**Cxcr3 (C-X-C chemokine receptor type 3) in Mus musculus [O88410]**

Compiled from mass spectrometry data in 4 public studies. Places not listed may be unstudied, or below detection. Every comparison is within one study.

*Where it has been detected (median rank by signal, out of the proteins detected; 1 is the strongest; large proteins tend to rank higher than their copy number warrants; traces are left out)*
* CD4+ T cells — rank 3700 of 7100 (3 studies, 3600 to 3800)

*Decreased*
* primary CD4+ T cells from mice transduced with an empty vector; CD3/CD28 activation for 24 h vs non-stimulated, empty vector: 1.7x (n=4)
* primary CD4+ T cells from mice transduced with an empty vector; CD3/CD28 activation for 48 h vs non-stimulated, empty vector: 3.2x (n=4)

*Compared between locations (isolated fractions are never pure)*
* Mus musculus T-cell blasts; TIS vs parental cell lysate: quantified only in CD4 TIS (n=3)
* Mus musculus T-cell blasts; exosomes vs parental cell lysate: quantified only in CD8 exosomes (n=3)